**Cytosolic proteins of aged mouse brain carrying human APOE3 [1-302 of 3324]**

These are the soluble proteins from the brains of 18-month-old female mice whose own Apoe gene was replaced by human APOE3, the common isoform that serves as the reference for Alzheimer's risk. The mice were perfused with saline and one hemisphere was homogenized and separated into a soluble cytosolic fraction and a membrane pellet. The animals drank heavy water so that protein turnover could be measured, and abundance was read from the first days of labelling.

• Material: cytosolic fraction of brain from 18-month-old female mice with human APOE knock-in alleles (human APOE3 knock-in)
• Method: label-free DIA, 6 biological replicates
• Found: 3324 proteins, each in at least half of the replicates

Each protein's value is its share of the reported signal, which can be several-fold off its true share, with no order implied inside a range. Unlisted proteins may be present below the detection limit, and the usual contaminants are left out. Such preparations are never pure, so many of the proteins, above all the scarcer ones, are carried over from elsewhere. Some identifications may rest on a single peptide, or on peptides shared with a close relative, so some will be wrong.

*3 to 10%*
symbol	description	known location
Tuba1c	Tubulin alpha-1C chain	cytoplasm and cytoskeleton
Tubb3	Tubulin beta-3 chain	cytoplasm and cytoskeleton

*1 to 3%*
gene name	protein name	known location
Actb	Actin, cytoplasmic 1	cytoplasm and cytoskeleton
Ckb	Creatine kinase B-type	cytoplasm and cytosol
Gapdh	Glyceraldehyde-3-phosphate dehydrogenase	cytoplasm and cytosol
Mdh1	Malate dehydrogenase, cytoplasmic	cytoplasm and cytosol
Pkm	Pyruvate kinase PKM	cytoplasm and nucleus
Tuba4a	Tubulin alpha-4A chain	cytoplasm and cytoskeleton
Tubb4a	Tubulin beta-4A chain	cytoplasm and cytoskeleton
Tubb5	Tubulin beta-5 chain	cytoplasm and cytoskeleton
Ywhaz	14-3-3 protein zeta/delta	cytoplasm and melanosome

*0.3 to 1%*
gene	name	known location
Acot7	Cytosolic acyl coenzyme A thioester hydrolase	cytoplasm and cytosol
Aldoa	Fructose-bisphosphate aldolase A	cytoplasm and myofibril
Aldoc	Fructose-bisphosphate aldolase C	
Arhgdia	Rho GDP-dissociation inhibitor 1	cytoplasm
Atp1a3	Sodium/potassium-transporting ATPase subunit alpha-3	cell membrane
Cltc	Clathrin heavy chain 1	cytoplasmic vesicle membrane and membrane
Dnm1	Dynamin-1	cell membrane and membrane
Dpysl2	Dihydropyrimidinase-related protein 2	cytoplasm and cytosol
Eef1a1	Elongation factor 1-alpha 1	cytoplasm and nucleus
Eef1a2	Elongation factor 1-alpha 2	endoplasmic reticulum
Eno1	Alpha-enolase	cytoplasm and cell membrane
Eno2	Gamma-enolase	cytoplasm and cell membrane
Got1	Aspartate aminotransferase, cytoplasmic	cytoplasm
Hsp90aa1	Heat shock protein HSP 90-alpha	nucleus and cytoplasm
Hsp90ab1	Heat shock protein HSP 90-beta	cytoplasm and melanosome
Hspa8	Heat shock cognate 71 kDa protein	cytoplasm and melanosome
Ldhb	L-lactate dehydrogenase B chain	cytoplasm and mitochondrion
Mdh2	Malate dehydrogenase, mitochondrial	mitochondrion
Nme1	Nucleoside diphosphate kinase A	cytoplasm and nucleus
Pebp1	Phosphatidylethanolamine-binding protein 1	cytoplasm
Pgam1	Phosphoglycerate mutase 1	
Pgk1	Phosphoglycerate kinase 1	cytoplasm and cytosol
Ppia	Peptidyl-prolyl cis-trans isomerase A	cytoplasm and secreted
Prdx6	Peroxiredoxin-6	cytoplasm and lysosome
Rab3a	Ras-related protein Rab-3A	cytoplasm and cytosol
Sncb	Beta-synuclein	cytoplasm
Sod1	Superoxide dismutase [Cu-Zn]	cytoplasm and nucleus
Tpi1	Triosephosphate isomerase	cytoplasm
Tuba8	Tubulin alpha-8 chain	cytoplasm and cytoskeleton
Tubb2a	Tubulin beta-2A chain	cytoplasm and cytoskeleton
Tubb4b	Tubulin beta-4B chain	cytoplasm and cytoskeleton
Tubb6	Tubulin beta-6 chain	cytoplasm and cytoskeleton
Ywhae	14-3-3 protein epsilon	nucleus and cytoplasm
Ywhag	14-3-3 protein gamma	cytoplasm and cytosol

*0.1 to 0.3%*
gene name	protein name	known location
Abat	4-aminobutyrate aminotransferase, mitochondrial	mitochondrion
Aco2	Aconitate hydratase, mitochondrial	mitochondrion
Actbl2	Beta-actin-like protein 2	cytoplasm and cytoskeleton
Ak1	Adenylate kinase isoenzyme 1	cytoplasm
Alb	Albumin	secreted
Amph	Amphiphysin	cytoplasmic vesicle and secretory vesicle
Ap2m1	AP-2 complex subunit mu	cell membrane and membrane
Arpc4	Actin-related protein 2/3 complex subunit 4	cytoplasm and cytoskeleton
Atp1a1	Sodium/potassium-transporting ATPase subunit alpha-1	cell membrane and basolateral cell membrane
Atp1a2	Sodium/potassium-transporting ATPase subunit alpha-2	membrane and cell membrane
Atp1b1	Sodium/potassium-transporting ATPase subunit beta-1	cell membrane and apical cell membrane
Atp6v1a	V-type proton ATPase catalytic subunit A	cytoplasm and cytosol
Atp6v1b2	V-type proton ATPase subunit B, brain isoform	apical cell membrane and melanosome
Atp6v1e1	V-type proton ATPase subunit E 1	apical cell membrane and cytoplasmic vesicle
Ca2	Carbonic anhydrase 2	cytoplasm and cell membrane
Calb2	Calretinin	synapse and cell projection
Calm1	Calmodulin-1	cytoplasm and cytoskeleton
Camk2a	Calcium/calmodulin-dependent protein kinase type II subunit alpha	cytoplasm and synapse
Cfl1	Cofilin-1	nucleus and cytoplasm
Cntn1	Contactin-1	cell membrane
Cplx1	Complexin-1	cytoplasm and cytosol
Crmp1	Dihydropyrimidinase-related protein 1	cytoplasm and cytoskeleton
Cs	Citrate synthase, mitochondrial	mitochondrion
Dpysl3	Dihydropyrimidinase-related protein 3	cytoplasm and cell projection
Eif4a1	Eukaryotic initiation factor 4A-I	cytoplasm and perinuclear region
Fkbp1a	Peptidyl-prolyl cis-trans isomerase FKBP1A	cytoplasm and cytosol
Gda	Guanine deaminase	
Gdi1	Rab GDP dissociation inhibitor alpha	cytoplasm and Golgi
Glo1	Lactoylglutathione lyase	
Glud1	Glutamate dehydrogenase 1, mitochondrial	mitochondrion and endoplasmic reticulum
Glul	Glutamine synthetase	cytoplasm and cytosol
Gnao1	Guanine nucleotide-binding protein G(o) subunit alpha	cell membrane and membrane
Got2	Aspartate aminotransferase, mitochondrial	mitochondrion and cell membrane
Gpi	Glucose-6-phosphate isomerase	cytoplasm and secreted
Grhpr	Glyoxylate reductase/hydroxypyruvate reductase	
Gstm1	Glutathione S-transferase Mu 1	cytoplasm
Gstm2	Glutathione S-transferase Mu 2	cytoplasm
Gstp1	Glutathione S-transferase P 1	cytoplasm and mitochondrion
Gucy1b1	Guanylate cyclase soluble subunit beta-1	cytoplasm
Hint1	Adenosine 5'-monophosphoramidase HINT1	cytoplasm and nucleus
Hspa1l	Heat shock 70 kDa protein 1-like	
Hspe1	10 kDa heat shock protein, mitochondrial	mitochondrion
Idh3a	Isocitrate dehydrogenase [NAD] subunit alpha, mitochondrial	mitochondrion
Impa1	Inositol monophosphatase 1	cytoplasm
Ldha	L-lactate dehydrogenase A chain	cytoplasm
Map1a	Microtubule-associated protein 1A	cytoplasm and cytoskeleton
Map6	Microtubule-associated protein 6	cytoplasm and cytoskeleton
Mapt	Microtubule-associated protein tau	cytoplasm and cytosol
Mbp	Myelin basic protein	myelin membrane and cytoplasm
Nsf	Vesicle-fusing ATPase	cytoplasm
Pafah1b2	Platelet-activating factor acetylhydrolase IB subunit alpha2	cytoplasm
Park7	Parkinson disease protein 7 homolog	cell membrane and cytoplasm
Pbp2	Phosphatidylethanolamine-binding protein 2	cytoplasm
Pdxk	Pyridoxal kinase	cytoplasm and cytosol
Pdxp	Chronophin	cytoplasm and cytosol
Pfkm	ATP-dependent 6-phosphofructokinase, muscle type	cytoplasm and cell projection
Pfn2	Profilin-2	cytoplasm and cytoskeleton
Phyhipl	Phytanoyl-CoA hydroxylase-interacting protein-like	
Plin3	Perilipin-3	lipid droplet and endosome membrane
Ppp3ca	Protein phosphatase 3 catalytic subunit alpha	cytoplasm and cell membrane
Prdx1	Peroxiredoxin-1	cytoplasm
Prdx2	Peroxiredoxin-2	cytoplasm
Prdx5	Peroxiredoxin-5, mitochondrial	mitochondrion and cytoplasm
Pvalb	Parvalbumin alpha	
Pygb	Glycogen phosphorylase, brain form	
Qdpr	Dihydropteridine reductase	
Rac1	Ras-related C3 botulinum toxin substrate 1	cell membrane and melanosome
Rida	2-iminobutanoate/2-iminopropanoate deaminase	cytoplasm and nucleus
Rtn3	Reticulon-3	endoplasmic reticulum and Golgi
Sh3d21	SH3 domain-containing protein 21	
Sh3gl2	Endophilin-A1	cytoplasm and membrane
Slc1a2	Excitatory amino acid transporter 2	cell membrane
Snca	Alpha-synuclein	cytoplasm and membrane
Sod2	Superoxide dismutase [Mn], mitochondrial	mitochondrion
Stmn1	Stathmin	cytoplasm and cytoskeleton
Stxbp1	Syntaxin-binding protein 1	cytoplasm and cytosol
Syn1	Synapsin-1	synapse and Golgi
Syn2	Synapsin-2	synapse
Syngr1	Synaptogyrin-1	cytoplasmic vesicle and secretory vesicle
Syngr3	Synaptogyrin-3	cytoplasmic vesicle and secretory vesicle
Syp	Synaptophysin	cytoplasmic vesicle and secretory vesicle
Tkt	Transketolase	
Tppp	Tubulin polymerization-promoting protein	Golgi and cytoplasm
Uba1	Ubiquitin-like modifier-activating enzyme 1	cytoplasm and mitochondrion
Ubb	Polyubiquitin-B	cytoplasm and nucleus
Ube2n	Ubiquitin-conjugating enzyme E2 N	nucleus and cytoplasm
Uchl1	Ubiquitin carboxyl-terminal hydrolase isozyme L1	cytoplasm and endoplasmic reticulum
Vcp	Transitional endoplasmic reticulum ATPase	cytoplasm and cytosol
Wdr1	WD repeat-containing protein 1	cytoplasm and cytoskeleton
Ywhah	14-3-3 protein eta	cytoplasm

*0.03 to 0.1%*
gene	protein name	known location
Acp1	Low molecular weight phosphotyrosine protein phosphatase	cytoplasm
Actr2	Actin-related protein 2	cytoplasm and cytoskeleton
Adh5	Alcohol dehydrogenase class-3	cytoplasm
Akr1a1	Aldo-keto reductase family 1 member A1	cytoplasm and cytosol
Akr1b1	Aldo-keto reductase family 1 member B1	cytoplasm
Aldh1l1	Cytosolic 10-formyltetrahydrofolate dehydrogenase	cytoplasm and cytosol
Anxa5	Annexin A5	
Ap2a1	AP-2 complex subunit alpha-1	cell membrane and membrane
Ap2a2	AP-2 complex subunit alpha-2	cell membrane and membrane
Ap2b1	AP-2 complex subunit beta	cell membrane and membrane
Ap2s1	AP-2 complex subunit sigma	cell membrane and membrane
Arf3	ADP-ribosylation factor 3	Golgi and cytoplasm
Arf5	ADP-ribosylation factor 5	Golgi and cytoplasm
Arpc1a	Actin-related protein 2/3 complex subunit 1A	cytoplasm and cytoskeleton
Arpc2	Actin-related protein 2/3 complex subunit 2	cytoplasm and cytoskeleton
Arpc5l	Actin-related protein 2/3 complex subunit 5-like protein	cytoplasm and cytoskeleton
Asrgl1	Isoaspartyl peptidase/L-asparaginase	cytoplasm
Atp5f1a	ATP synthase F(1) complex subunit alpha, mitochondrial	mitochondrion and cell membrane
Atp5f1b	ATP synthase F(1) complex catalytic subunit beta, mitochondrial	mitochondrion
Atp6v0a1	V-type proton ATPase 116 kDa subunit a 1	cytoplasmic vesicle and clathrin-coated vesicle membrane
Atp6v0d1	V-type proton ATPase subunit d 1	membrane and lysosome
Atp6v1h	V-type proton ATPase subunit H	cytoplasmic vesicle and clathrin-coated vesicle membrane
Bcan	Brevican core protein	secreted and extracellular space
Bin1	Myc box-dependent-interacting protein 1	nucleus and cytoplasm
Calb1	Calbindin	
Calr	Calreticulin	endoplasmic reticulum and cytoplasm
Cand1	Cullin-associated NEDD8-dissociated protein 1	cytoplasm and nucleus
Capza2	F-actin-capping protein subunit alpha-2	
Cbr1	Carbonyl reductase [NADPH] 1	cytoplasm
Cct3	T-complex protein 1 subunit gamma	cytoplasm
Ckmt1	Creatine kinase U-type, mitochondrial	mitochondrion
Cmpk1	UMP-CMP kinase	nucleus and cytoplasm
Cndp2	Cytosolic non-specific dipeptidase	cytoplasm
Cnp	2',3'-cyclic-nucleotide 3'-phosphodiesterase	membrane and melanosome
Cnrip1	CB1 cannabinoid receptor-interacting protein 1	
Crym	Ketimine reductase mu-crystallin	cytoplasm
Csrp1	Cysteine and glycine-rich protein 1	nucleus
Cycs	Cytochrome c, somatic	mitochondrion
Cyrib	CYFIP-related Rac1 interactor B	membrane and mitochondrion
Dbi	Acyl-CoA-binding protein	endoplasmic reticulum and Golgi
Ddah1	N(G),N(G)-dimethylarginine dimethylaminohydrolase 1	
Ddt	D-dopachrome decarboxylase	cytoplasm
Ddx39b	Spliceosome RNA helicase Ddx39b	nucleus and cytoplasm
Dlst	Dihydrolipoyllysine-residue succinyltransferase component of 2-oxoglutarate dehydrogenase complex, mitochondrial	mitochondrion and nucleus
Dnm1l	Dynamin-1-like protein	cytoplasm and cytosol
Dnm3	Dynamin-3	cytoplasm and cytoskeleton
Dpysl4	Dihydropyrimidinase-related protein 4	cytoplasm
Dstn	Destrin	
Dync1h1	Cytoplasmic dynein 1 heavy chain 1	cytoplasm and cytoskeleton
Eef1g	Elongation factor 1-gamma	
Eef2	Elongation factor 2	cytoplasm and nucleus
Efhd2	EF-hand domain-containing protein D2	membrane raft
Eif5a	Eukaryotic translation initiation factor 5A-1	cytoplasm and nucleus
Eno3	Beta-enolase	cytoplasm
Epb41l1	Band 4.1-like protein 1	cytoplasm and cytoskeleton
Epb41l3	Band 4.1-like protein 3	cytoplasm and cytoskeleton
Esd	S-formylglutathione hydrolase	cytoplasm and cytoplasmic vesicle
Etfb	Electron transfer flavoprotein subunit beta	mitochondrion
Fabp3	Fatty acid-binding protein, heart	cytoplasm
Fabp5	Fatty acid-binding protein 5	cytoplasm and nucleus
Fh	Fumarate hydratase, mitochondrial	mitochondrion and cytoplasm
Fkbp2	Peptidyl-prolyl cis-trans isomerase FKBP2	endoplasmic reticulum
Fscn1	Fascin	cytoplasm and cytosol
Gatd3	Glutamine amidotransferase-like class 1 domain-containing protein 3, mitochondrial	mitochondrion
Gdi2	Rab GDP dissociation inhibitor beta	cytoplasm and membrane
Gnal	Guanine nucleotide-binding protein G(olf) subunit alpha	cell membrane
Gpd1l	Glycerol-3-phosphate dehydrogenase 1-like protein	cytoplasm
Gstm5	Glutathione S-transferase Mu 5	cytoplasm
H2ac20	Histone H2A type 2-C	nucleus and chromosome
Hapln2	Hyaluronan and proteoglycan link protein 2	secreted and extracellular space
Hk1	Hexokinase-1	mitochondrion and cytoplasm
Hnrnpk	Heterogeneous nuclear ribonucleoprotein K	cytoplasm and nucleus
Hpca	Neuron-specific calcium-binding protein hippocalcin	cytoplasm and cytosol
Hprt1	Hypoxanthine-guanine phosphoribosyltransferase	cytoplasm
Hsd17b4	Peroxisomal multifunctional enzyme type 2	peroxisome
Hsp90b1	Endoplasmin	endoplasmic reticulum and sarcoplasmic reticulum lumen
Hspa12a	Heat shock 70 kDa protein 12A	cytoplasm and nucleus
Hspa4	Heat shock 70 kDa protein 4	cytoplasm
Hspa4l	Heat shock 70 kDa protein 4L	cytoplasm and nucleus
Hspd1	60 kDa heat shock protein, mitochondrial	mitochondrion
Ina	Alpha-internexin	
Lasp1	LIM and SH3 domain protein 1	cytoplasm and cell cortex
Map1b	Microtubule-associated protein 1B	cytoplasm and cytoskeleton
Map2	Microtubule-associated protein 2	cytoplasm and cytoskeleton
Ncam1	Neural cell adhesion molecule 1	cell membrane
Ncan	Neurocan core protein	secreted
Ncdn	Neurochondrin	cytoplasm and cytosol
Ndrg2	Protein NDRG2	cytoplasm and perinuclear region
Necap1	Adaptin ear-binding coat-associated protein 1	cytoplasmic vesicle and clathrin-coated vesicle membrane
Nefl	Neurofilament light polypeptide	cell projection and axon
Nefm	Neurofilament medium polypeptide	cytoplasm and cytoskeleton
Nme2	Nucleoside diphosphate kinase B	cytoplasm and cell projection
Npepps	Puromycin-sensitive aminopeptidase	cytoplasm and cytosol
Nudt3	Diphosphoinositol polyphosphate phosphohydrolase 1	cytoplasm and nucleus
Ola1	Obg-like ATPase 1	cytoplasm and nucleus
Omp	Olfactory marker protein	cytoplasm
Otub1	Ubiquitin thioesterase OTUB1	cytoplasm
Pabpc1	Polyadenylate-binding protein 1	cytoplasm and stress granule
Pak1	Serine/threonine-protein kinase PAK 1	cytoplasm and cell junction
Pclo	Protein piccolo	presynaptic active zone
Pcmt1	Protein-L-isoaspartate(D-aspartate) O-methyltransferase	cytoplasm and cytosol
Pcp4	Calmodulin regulator protein PCP4	
Pdha1	Pyruvate dehydrogenase E1 component subunit alpha, somatic form, mitochondrial	mitochondrion
Pdhb	Pyruvate dehydrogenase E1 component subunit beta, mitochondrial	mitochondrion
Pfkp	ATP-dependent 6-phosphofructokinase, platelet type	cytoplasm
Pfn1	Profilin-1	cytoplasm and cytoskeleton
Pgp	Glycerol-3-phosphate phosphatase	
Pgrmc1	Membrane-associated progesterone receptor component 1	microsome membrane and endoplasmic reticulum
Phgdh	D-3-phosphoglycerate dehydrogenase	
Plp1	Myelin proteolipid protein	cell membrane and myelin membrane
Ppa1	Inorganic pyrophosphatase	cytoplasm
Ppp1r7	Protein phosphatase 1 regulatory subunit 7	nucleus
Ppp2cb	Serine/threonine-protein phosphatase 2A catalytic subunit beta isoform	cytoplasm and nucleus
Ppp2r1a	Serine/threonine-protein phosphatase 2A 65 kDa regulatory subunit A alpha isoform	cytoplasm and nucleus
Prdx3	Thioredoxin-dependent peroxide reductase, mitochondrial	mitochondrion and cytoplasm
Psat1	Phosphoserine aminotransferase	
Psmb1	Proteasome subunit beta type-1	cytoplasm and nucleus
Psmb2	Proteasome subunit beta type-2	cytoplasm and nucleus
Ptprz1	Receptor-type tyrosine-protein phosphatase zeta	cell membrane and secreted
Pura	Transcriptional activator protein Pur-alpha	nucleus
Pygm	Glycogen phosphorylase, muscle form	
Rab10	Ras-related protein Rab-10	cytoplasmic vesicle membrane and Golgi
Rab11b	Ras-related protein Rab-11B	recycling endosome membrane and cytoplasmic vesicle
Rab14	Ras-related protein Rab-14	recycling endosome and early endosome membrane
Rab1a	Ras-related protein Rab-1A	Golgi and endoplasmic reticulum
Rab5a	Ras-related protein Rab-5A	cell membrane and early endosome membrane
Rab6b	Ras-related protein Rab-6B	Golgi and endoplasmic reticulum
Rpl12	Large ribosomal subunit protein uL11	cytoplasm
Rpl13	Large ribosomal subunit protein eL13	cytoplasm
Rpl14	Large ribosomal subunit protein eL14	cytoplasm
Rpl22	Large ribosomal subunit protein eL22	cytoplasm
Rpl27a	Large ribosomal subunit protein uL15	cytoplasm
Rpl7	Large ribosomal subunit protein uL30	cytoplasm
Rplp1	Large ribosomal subunit protein P1	
Rps10	Small ribosomal subunit protein eS10	cytoplasm and nucleus
Rps16	Small ribosomal subunit protein uS9	cytoplasm and nucleus
Rps18	Small ribosomal subunit protein uS13	cytoplasm
Rps25	Small ribosomal subunit protein eS25	cytoplasm
Rps7	Small ribosomal subunit protein eS7	cytoplasm and cytoskeleton
Rpsa	Small ribosomal subunit protein uS2	cell membrane and cytoplasm
Rtn1	Reticulon-1	endoplasmic reticulum and Golgi
Rtn4	Reticulon-4	endoplasmic reticulum and cell membrane
S100b	Protein S100-B	cytoplasm and nucleus
Septin3	Neuronal-specific septin-3	cytoplasm and cytoskeleton
Septin7	Septin-7	cytoplasm and chromosome
Set	Protein SET	cytoplasm and cytosol
Slc1a3	Excitatory amino acid transporter 1	cell membrane
Snap91	Clathrin coat assembly protein AP180	cell membrane and membrane
Sptan1	Spectrin alpha chain, non-erythrocytic 1	cytoplasm and cytoskeleton
Stip1	Stress-induced-phosphoprotein 1	cytoplasm and nucleus
Stx1b	Syntaxin-1B	membrane
Suclg1	Succinate--CoA ligase [ADP/GDP-forming] subunit alpha, mitochondrial	mitochondrion
Synj1	Synaptojanin-1	cytoplasm and perinuclear region
Syt1	Synaptotagmin-1	cytoplasmic vesicle and secretory vesicle membrane
Tagln3	Transgelin-3	
Thy1	Thy-1 membrane glycoprotein	cell membrane
Tnr	Tenascin-R	secreted and extracellular space
Tpm3	Tropomyosin alpha-3 chain	cytoplasm and cytoskeleton
Txn	Thioredoxin	nucleus and cytoplasm
Ube2v2	Ubiquitin-conjugating enzyme E2 variant 2	
Usp5	Ubiquitin carboxyl-terminal hydrolase 5	cytoplasm and stress granule
Vat1l	Synaptic vesicle membrane protein VAT-1 homolog-like	
Vcan	Versican core protein	secreted and extracellular space
Vsnl1	Visinin-like protein 1	
Xpo7	Exportin-7	cytoplasm and nucleus
Ywhab	14-3-3 protein beta/alpha	cytoplasm and melanosome
Ywhaq	14-3-3 protein theta	cytoplasm

Cytoskeletal tubulins, glycolytic enzymes such as GAPDH, pyruvate kinase, aldolase and enolase, and brain creatine kinase lead the list, as expected for neural cytosol. Neuron-specific gamma-enolase, beta-synuclein, dynamin-1 and Rab3A point to a large neuronal contribution. Hemoglobin chains are still prominent despite perfusion, so some residual blood is present.